Title: Antithrombin-III (SERPINC1) in Ovis aries [P32262]

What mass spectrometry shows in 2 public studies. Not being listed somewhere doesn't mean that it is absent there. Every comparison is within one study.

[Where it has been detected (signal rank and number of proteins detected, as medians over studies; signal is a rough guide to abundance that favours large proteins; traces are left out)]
- liver | #430 of 3400 (1 study)

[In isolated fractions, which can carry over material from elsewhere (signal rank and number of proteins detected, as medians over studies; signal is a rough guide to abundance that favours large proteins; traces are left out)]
- amniotic epithelial cells, microvesicle-depleted culture medium | #120 of 2100 (1 study)
- amniotic epithelial cells, culture medium | #370 of 2400 (1 study)